CELE_ZK1307.8, Glucosidase 2 subunit beta in Caenorhabditis elegans

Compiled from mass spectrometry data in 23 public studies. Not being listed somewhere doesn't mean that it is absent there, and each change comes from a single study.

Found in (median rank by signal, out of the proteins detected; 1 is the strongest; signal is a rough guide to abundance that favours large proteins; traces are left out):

  young adult: rank 840 of 5200 (2 studies, 630 to 1000)
  whole organism: rank 720 of 3800 (7 studies, 290 to 1200)
  whole animal: rank 820 of 4700 (4 studies, 610 to 1000)
  whole body: rank 1000 of 5100 (5 studies, 770 to 1400)
  intestine: rank 780 of 2100 (1 study)
  dauer larva: rank 1100 of 3100 (1 study)
  larva: rank 1200 of 3300 (1 study)
  L4 larva: rank 1000 of 1700 (1 study)
  adult worm: rank 1200 of 2100 (1 study)
  gonad: rank 1600 of 2500 (1 study)

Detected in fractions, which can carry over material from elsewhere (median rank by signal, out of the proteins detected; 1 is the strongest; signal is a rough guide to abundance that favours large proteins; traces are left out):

  whole-animal lysate, soluble fraction: rank 850 of 4000 (1 study)
  whole animal, polysomes: rank 840 of 2900 (1 study)

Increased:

  adult day 5 vs adult day 1 — single whole adult Caenorhabditis elegans worms — 1.8x (n=11)
  day 5 vs day 1 of adulthood, wild type — whole adult C. elegans worms — 1.8x (n=4)

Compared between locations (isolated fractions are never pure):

  gonad vs intestine, single-worm tissue — Caenorhabditis elegans — 5.8x lower (n=6)
  gonad vs intestine, tissue pooled from five worms — Caenorhabditis elegans — 7.2x lower (n=4)
  gonad vs intestine — Caenorhabditis elegans — 11x lower (n=3)